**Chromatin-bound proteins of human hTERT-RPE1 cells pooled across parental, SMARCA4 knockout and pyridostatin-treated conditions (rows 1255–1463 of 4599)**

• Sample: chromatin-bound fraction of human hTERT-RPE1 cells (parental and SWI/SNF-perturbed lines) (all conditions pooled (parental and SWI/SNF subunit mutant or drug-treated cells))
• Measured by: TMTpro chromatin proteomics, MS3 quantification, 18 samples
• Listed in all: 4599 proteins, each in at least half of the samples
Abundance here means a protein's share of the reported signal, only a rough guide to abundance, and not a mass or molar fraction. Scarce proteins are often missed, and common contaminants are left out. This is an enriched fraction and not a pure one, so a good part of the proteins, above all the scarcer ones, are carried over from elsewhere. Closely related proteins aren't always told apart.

rank	gene_name	protein_name	share (%)	annotated_in
1255	ARHGEF2	Rho guanine nucleotide exchange factor 2	0.02	cytoplasm and cytoskeleton
1256	ANO10	Anoctamin-10	0.02	cell membrane
1257	TRIM26	Tripartite motif-containing protein 26	0.02	cytoplasm and nucleus
1258	DOCK7	Dedicator of cytokinesis protein 7	0.02	cell projection and axon
1259	CTDSPL2	CTD small phosphatase-like protein 2	0.02	
1260	PCF11	Pre-mRNA cleavage complex 2 protein Pcf11	0.02	nucleus
1261	CSTF2	Cleavage stimulation factor subunit 2	0.02	nucleus
1262	DROSHA	Ribonuclease 3	0.02	nucleus and nucleolus
1263	CAMK2D	Calcium/calmodulin-dependent protein kinase type II subunit delta	0.02	cell membrane and sarcolemma
1264	DNM1L	Dynamin-1-like protein	0.02	cytoplasm and cytosol
1265	RBBP5	Retinoblastoma-binding protein 5	0.02	nucleus
1266	GNB2	Guanine nucleotide-binding protein G(I)/G(S)/G(T) subunit beta-2	0.02	cytoplasm and perinuclear region
1267	H1-2	Histone H1.2	0.02	nucleus and chromosome
1268	ORC3	Origin recognition complex subunit 3	0.02	nucleus and chromosome
1269	CBX8	Chromobox protein homolog 8	0.02	nucleus
1270	ACAD9	Complex I assembly factor ACAD9, mitochondrial	0.02	mitochondrion
1271	ATP13A3	Polyamine-transporting ATPase 13A3	0.02	recycling endosome membrane and early endosome membrane
1272	GPKOW	G-patch domain and KOW motifs-containing protein	0.02	nucleus
1273	SEPTIN2	Septin-2	0.02	cytoplasm and cytoskeleton
1274	INTS7	Integrator complex subunit 7	0.02	nucleus and chromosome
1275	SGPL1	Sphingosine-1-phosphate lyase 1	0.02	endoplasmic reticulum
1276	FSCN1	Fascin	0.02	cytoplasm and cytosol
1277	SLC25A1	Tricarboxylate transport protein, mitochondrial	0.02	mitochondrion
1278	CYFIP1	Cytoplasmic FMR1-interacting protein 1	0.02	cytoplasm and perinuclear region
1279	RAB11B	Ras-related protein Rab-11B	0.02	recycling endosome membrane and cytoplasmic vesicle
1280	NDUFS3	NADH dehydrogenase [ubiquinone] iron-sulfur protein 3, mitochondrial	0.02	mitochondrion
1281	ACADVL	Very long-chain specific acyl-CoA dehydrogenase, mitochondrial	0.02	mitochondrion
1282	SP3	Transcription factor Sp3	0.02	nucleus and pml body
1283	FUS	RNA-binding protein FUS	0.02	nucleus
1284	PALM2AKAP2	PALM2-AKAP2 fusion protein	0.02	apical cell membrane
1285	NAP1L1	Nucleosome assembly protein 1-like 1	0.02	nucleus and melanosome
1286	MIB1	E3 ubiquitin-protein ligase MIB1	0.02	cytoplasm and cytoskeleton
1287	PNKP	Bifunctional polynucleotide phosphatase/kinase	0.02	nucleus and chromosome
1288	BAG5	BAG family molecular chaperone regulator 5	0.02	
1289	NIP7	60S ribosome subunit biogenesis protein NIP7 homolog	0.02	nucleus and nucleolus
1290	OSBP	Oxysterol-binding protein 1	0.02	cytoplasm and cytosol
1291	MRPL9	Large ribosomal subunit protein bL9m	0.02	mitochondrion
1292	INTS4	Integrator complex subunit 4	0.02	nucleus and cytoplasm
1293	RALA	Ras-related protein Ral-A	0.02	cell membrane and cleavage furrow
1294	NUFIP2	FMR1-interacting protein NUFIP2	0.02	nucleus and cytoplasm
1295	DLG1	Disks large homolog 1	0.02	cell membrane and basolateral cell membrane
1296	SLC25A10	Mitochondrial dicarboxylate carrier	0.02	mitochondrion
1297	CMSS1	Protein CMSS1	0.02	
1298	RGPD8	RANBP2-like and GRIP domain-containing protein 8	0.02	
1299	MRPL39	Large ribosomal subunit protein mL39	0.019	mitochondrion
1300	DLAT	Dihydrolipoyllysine-residue acetyltransferase component of pyruvate dehydrogenase complex, mitochondrial	0.019	mitochondrion
1301	STXBP1	Syntaxin-binding protein 1	0.019	cytoplasm and cytosol
1302	SEC61A1	Protein transport protein Sec61 subunit alpha isoform 1	0.019	endoplasmic reticulum
1303	EHD4	EH domain-containing protein 4	0.019	early endosome membrane and recycling endosome membrane
1304	CPT1A	Carnitine O-palmitoyltransferase 1, liver isoform	0.019	mitochondrion
1305	POLR1B	DNA-directed RNA polymerase I subunit RPA2	0.019	nucleus and nucleolus
1306	ARID1B	AT-rich interactive domain-containing protein 1B	0.019	nucleus
1307	STRBP	Spermatid perinuclear RNA-binding protein	0.019	cytoplasm
1308	TFCP2	Alpha-globin transcription factor CP2	0.019	nucleus
1309	ZNF830	Zinc finger protein 830	0.019	nucleus and chromosome
1310	C1QBP	Complement component 1 Q subcomponent-binding protein, mitochondrial	0.019	mitochondrion and nucleus
1311	SLC12A4	Solute carrier family 12 member 4	0.019	cell membrane
1312	MRPS31	Small ribosomal subunit protein mS31	0.019	mitochondrion
1313	AP2A1	AP-2 complex subunit alpha-1	0.019	cell membrane and membrane
1314	COLGALT1	Procollagen galactosyltransferase 1	0.019	endoplasmic reticulum
1315	NDUFA7	NADH dehydrogenase [ubiquinone] 1 alpha subcomplex subunit 7	0.019	mitochondrion
1316	GADD45GIP1	Large ribosomal subunit protein mL64	0.019	mitochondrion and nucleus
1317	LYAR	Cell growth-regulating nucleolar protein	0.019	nucleus and nucleolus
1318	CLIC4	Chloride intracellular channel protein 4	0.019	cytoplasm and cytoskeleton
1319	CENPI	Centromere protein I	0.019	nucleus and chromosome
1320	POLR2G	DNA-directed RNA polymerase II subunit RPB7	0.019	nucleus
1321	BRPF3	Bromodomain and PHD finger-containing protein 3	0.019	nucleus
1322	HMGB3	High mobility group protein B3	0.019	nucleus and chromosome
1323	PDIA4	Protein disulfide-isomerase A4	0.019	endoplasmic reticulum and melanosome
1324	UBAP2L	Ubiquitin-associated protein 2-like	0.019	nucleus and chromosome
1325	UFD1	Ubiquitin recognition factor in ER-associated degradation protein 1	0.019	nucleus and cytoplasm
1326	NHERF2	Na(+)/H(+) exchange regulatory cofactor NHE-RF2	0.019	endomembrane system and nucleus
1327	GPATCH8	G patch domain-containing protein 8	0.019	
1328	CEP55	Centrosomal protein of 55 kDa	0.019	cytoplasm and cytoskeleton
1329	CYB5R3	NADH-cytochrome b5 reductase 3	0.019	endoplasmic reticulum and mitochondrion
1330	MED16	Mediator of RNA polymerase II transcription subunit 16	0.019	nucleus
1331	CENPL	Centromere protein L	0.019	nucleus and chromosome
1332	SCRIB	Protein scribble homolog	0.019	cell membrane and cell junction
1333	ATP6V1C1	V-type proton ATPase subunit C 1	0.019	cytoplasmic vesicle and secretory vesicle
1334	FRMD6	FERM domain-containing protein 6	0.019	cytoplasm and cell membrane
1335	VDAC3	Non-selective voltage-gated ion channel VDAC3	0.019	mitochondrion and membrane
1336	ODF2	Outer dense fiber protein 2	0.019	cytoplasm and cytoskeleton
1337	CHMP1B	Charged multivesicular body protein 1b	0.019	cytoplasm and cytosol
1338	FARSA	Phenylalanine--tRNA ligase alpha subunit	0.019	cytoplasm
1339	SHOC2	Leucine-rich repeat protein SHOC-2	0.019	cytoplasm and nucleus
1340	ACTL6A	Actin-like protein 6A	0.019	nucleus
1341	STARD13	StAR-related lipid transfer protein 13	0.019	cytoplasm and membrane
1342	PPP1R9B	Neurabin-2	0.019	cytoplasm and cytoskeleton
1343	C1GALT1C1	C1GALT1-specific chaperone 1	0.019	membrane
1344	ACBD5	Acyl-CoA-binding domain-containing protein 5	0.019	peroxisome
1345	RAB2A	Ras-related protein Rab-2A	0.019	endoplasmic reticulum and melanosome
1346	NUP42	Nucleoporin NUP42	0.019	nucleus and nuclear pore complex
1347	MGAT2	Alpha-1,6-mannosyl-glycoprotein 2-beta-N-acetylglucosaminyltransferase	0.019	Golgi
1348	OGT	UDP-N-acetylglucosamine--peptide N-acetylglucosaminyltransferase 110 kDa subunit	0.019	nucleus and cytoplasm
1349	HSPE1	10 kDa heat shock protein, mitochondrial	0.019	mitochondrion
1350	CCDC12	Coiled-coil domain-containing protein 12	0.019	
1351	FAM111B	Serine protease FAM111B	0.019	
1352	ZC3H18	Zinc finger CCCH domain-containing protein 18	0.019	nucleus
1353	TBL2	Transducin beta-like protein 2	0.019	
1354	SLC27A4	Long-chain fatty acid transport protein 4	0.019	endoplasmic reticulum
1355	GTF3C3	General transcription factor 3C polypeptide 3	0.019	nucleus
1356	PSMC5	26S proteasome regulatory subunit 8	0.019	cytoplasm and nucleus
1357	ATP5PB	ATP synthase peripheral stalk subunit b, mitochondrial	0.019	mitochondrion
1358	KMT5A	N-lysine methyltransferase KMT5A	0.019	nucleus and chromosome
1359	RARS1	Arginine--tRNA ligase, cytoplasmic	0.019	cytoplasm and cytosol
1360	NDUFV1	NADH dehydrogenase [ubiquinone] flavoprotein 1, mitochondrial	0.019	mitochondrion
1361	FAM98B	Protein FAM98B	0.019	nucleus and cytoplasm
1362	KLHL7	Kelch-like protein 7	0.019	nucleus and cytoplasm
1363	AP2A2	AP-2 complex subunit alpha-2	0.019	cell membrane and membrane
1364	CBX1	Chromobox protein homolog 1	0.019	nucleus
1365	EXOSC2	Exosome complex component RRP4	0.019	cytoplasm and nucleus
1366	AURKB	Aurora kinase B	0.018	nucleus and chromosome
1367	NACA	Nascent polypeptide-associated complex subunit alpha, muscle-specific form	0.018	cytoplasm and nucleus
1368	EXOC3	Exocyst complex component 3	0.018	cytoplasm and perinuclear region
1369	BTAF1	TATA-binding protein-associated factor 172	0.018	nucleus
1370	TMEM201	Transmembrane protein 201	0.018	nucleus and cytoplasm
1371	ITGA11	Integrin alpha-11	0.018	membrane
1372	SBF1	Myotubularin-related protein 5	0.018	cytoplasm and perinuclear region
1373	FASTKD2	FAST kinase domain-containing protein 2, mitochondrial	0.018	mitochondrion
1374	WFS1	Wolframin	0.018	endoplasmic reticulum and cytoplasmic vesicle
1375	CIRBP	Cold-inducible RNA-binding protein	0.018	nucleus and nucleoplasm
1376	MYO9B	Unconventional myosin-IXb	0.018	cytoplasm and cell cortex
1377	EIF3K	Eukaryotic translation initiation factor 3 subunit K	0.018	nucleus and cytoplasm
1378	INTS13	Integrator complex subunit 13	0.018	nucleus and cytoplasm
1379	MED23	Mediator of RNA polymerase II transcription subunit 23	0.018	nucleus
1380	PSMD13	26S proteasome non-ATPase regulatory subunit 13	0.018	
1381	FAM120C	Constitutive coactivator of PPAR-gamma-like protein 2	0.018	
1382	CAAP1	Caspase activity and apoptosis inhibitor 1	0.018	
1383	DGCR8	Microprocessor complex subunit DGCR8	0.018	nucleus and nucleolus
1384	SUDS3	Sin3 histone deacetylase corepressor complex component SDS3	0.018	nucleus
1385	LMAN1	Protein ERGIC-53	0.018	endoplasmic reticulum and Golgi
1386	PRMT1	Protein arginine N-methyltransferase 1	0.018	nucleus and nucleoplasm
1387	MEAF6	Chromatin modification-related protein MEAF6	0.018	nucleus and nucleolus
1388	AHCY	Adenosylhomocysteinase	0.018	cytoplasm and melanosome
1389	GOLIM4	Golgi integral membrane protein 4	0.018	Golgi and endosome membrane
1390	MRPL11	Large ribosomal subunit protein uL11m	0.018	mitochondrion
1391	MGST1	Microsomal glutathione S-transferase 1	0.018	endoplasmic reticulum and mitochondrion
1392	GPATCH4	G patch domain-containing protein 4	0.018	
1393	ESS2	Splicing factor ESS-2 homolog	0.018	nucleus
1394	TMX3	Protein disulfide-isomerase TMX3	0.018	endoplasmic reticulum
1395	FOXC2	Forkhead box protein C2	0.018	nucleus
1396	FXR1	RNA-binding protein FXR1	0.018	cytoplasm and cytoplasmic ribonucleoprotein granule
1397	ADD1	Alpha-adducin	0.018	cytoplasm and cytoskeleton
1398	S100A16	Protein S100-A16	0.018	nucleus and nucleolus
1399	NDUFAF4	NADH dehydrogenase [ubiquinone] 1 alpha subcomplex assembly factor 4	0.018	mitochondrion and membrane
1400	SLC25A4	ADP/ATP translocase 1	0.018	mitochondrion and membrane
1401	ITGA2	Integrin alpha-2	0.018	membrane
1402	CELF1	CUGBP Elav-like family member 1	0.018	nucleus and cytoplasm
1403	ACAT1	Acetyl-CoA acetyltransferase, mitochondrial	0.018	mitochondrion
1404	ATP5PD	ATP synthase peripheral stalk subunit d, mitochondrial	0.018	mitochondrion
1405	SIRT6	NAD-dependent protein deacylase sirtuin-6	0.018	nucleus and chromosome
1406	MRPS17	Small ribosomal subunit protein uS17m	0.018	mitochondrion
1407	MAP7D1	MAP7 domain-containing protein 1	0.018	cytoplasm and cytoskeleton
1408	ANXA7	Annexin A7	0.018	
1409	PSMC4	26S proteasome regulatory subunit 6B	0.018	cytoplasm and nucleus
1410	DYNC1I2	Cytoplasmic dynein 1 intermediate chain 2	0.018	cytoplasm and cytoskeleton
1411	RIOX1	Ribosomal oxygenase 1	0.018	nucleus and nucleolus
1412	ACSL3	Fatty acid CoA ligase Acsl3	0.018	mitochondrion and peroxisome
1413	RBBP7	Histone-binding protein RBBP7	0.018	nucleus
1414	PALS2	Protein PALS2	0.018	membrane
1415	EXT2	Exostosin-2	0.018	Golgi and endoplasmic reticulum
1416	TMEM87A	Transmembrane protein 87A	0.018	cell membrane and Golgi
1417	RBMS2	RNA-binding motif, single-stranded-interacting protein 2	0.018	nucleus
1418	COIL	Coilin	0.018	nucleus and cajal body
1419	TRIO	Triple functional domain protein	0.018	cytoplasm and cell projection
1420	NDUFAF3	NADH dehydrogenase [ubiquinone] 1 alpha subcomplex assembly factor 3	0.018	nucleus and mitochondrion
1421	PLXNB2	Plexin-B2	0.018	cell membrane
1422	BNC2	Zinc finger protein basonuclin-2	0.018	nucleus
1423	HSD17B10	3-hydroxyacyl-CoA dehydrogenase type-2	0.018	mitochondrion
1424	SEC24B	Protein transport protein Sec24B	0.018	cytoplasmic vesicle and copii-coated vesicle membrane
1425	GOLM1	Golgi membrane protein 1	0.018	Golgi
1426	RRAS	Ras-related protein R-Ras	0.018	cell membrane
1427	MFSD10	Major facilitator superfamily domain-containing protein 10	0.018	nucleus and cell membrane
1428	ZBTB7A	Zinc finger and BTB domain-containing protein 7A	0.018	nucleus
1429	CDK9	Cyclin-dependent kinase 9	0.018	nucleus and cytoplasm
1430	ARHGAP35	Rho GTPase-activating protein 35	0.018	cytoplasm and cytoskeleton
1431	FKBP4	Peptidyl-prolyl cis-trans isomerase FKBP4	0.018	cytoplasm and cytosol
1432	SIPA1L3	Signal-induced proliferation-associated 1-like protein 3	0.018	apical cell membrane
1433	PFKM	ATP-dependent 6-phosphofructokinase, muscle type	0.018	cytoplasm
1434	ECPAS	Proteasome adapter and scaffold protein ECM29	0.018	endoplasmic reticulum and endosome
1435	EGFR	Epidermal growth factor receptor	0.018	cell membrane and endoplasmic reticulum
1436	INTS9	Integrator complex subunit 9	0.018	nucleus and cytoplasm
1437	PDLIM4	PDZ and LIM domain protein 4	0.018	cytoplasm and cytoskeleton
1438	RAB5A	Ras-related protein Rab-5A	0.018	cell membrane and early endosome membrane
1439	NSMCE4A	Non-structural maintenance of chromosomes element 4 homolog A	0.018	nucleus and chromosome
1440	MRPL2	Large ribosomal subunit protein uL2m	0.018	mitochondrion
1441	SRP68	Signal recognition particle subunit SRP68	0.018	cytoplasm and nucleus
1442	ZBTB20	Zinc finger and BTB domain-containing protein 20	0.017	nucleus
1443	PAF1	RNA polymerase II-associated factor 1 homolog	0.017	nucleus
1444	LNPEP	Leucyl-cystinyl aminopeptidase	0.017	cell membrane and secreted
1445	CANX	Calnexin	0.017	endoplasmic reticulum and mitochondrion
1446	PHF5A	PHD finger-like domain-containing protein 5A	0.017	nucleus
1447	RAB1A	Ras-related protein Rab-1A	0.017	Golgi and endoplasmic reticulum
1448	NPLOC4	Nuclear protein localization protein 4 homolog	0.017	cytoplasm and cytosol
1449	PRKRA	Interferon-inducible double-stranded RNA-dependent protein kinase activator A	0.017	cytoplasm and perinuclear region
1450	DIAPH1	Protein diaphanous homolog 1	0.017	cell membrane and cell projection
1451	POLR2C	DNA-directed RNA polymerase II subunit RPB3	0.017	nucleus
1452	MTCH1	Mitochondrial carrier homolog 1	0.017	mitochondrion
1453	USP9X	Ubiquitin carboxyl-terminal hydrolase 9X	0.017	cytoplasm and cytosol
1454	TFAM	Transcription factor A, mitochondrial	0.017	mitochondrion
1455	NGDN	Neuroguidin	0.017	nucleus and nucleolus
1456	DHX33	ATP-dependent RNA helicase DHX33	0.017	nucleus and nucleolus
1457	DLST	Dihydrolipoyllysine-residue succinyltransferase component of 2-oxoglutarate dehydrogenase complex, mitochondrial	0.017	mitochondrion and nucleus
1458	BRPF1	Peregrin	0.017	nucleus and chromosome
1459	INTS8	Integrator complex subunit 8	0.017	nucleus and chromosome
1460	RNPC3	RNA-binding region-containing protein 3	0.017	nucleus
1461	RPL22	Large ribosomal subunit protein eL22	0.017	cytoplasm
1462	SP110	Sp110 nuclear body protein	0.017	nucleus
1463	ZC3H15	Zinc finger CCCH domain-containing protein 15	0.017	cytoplasm and nucleus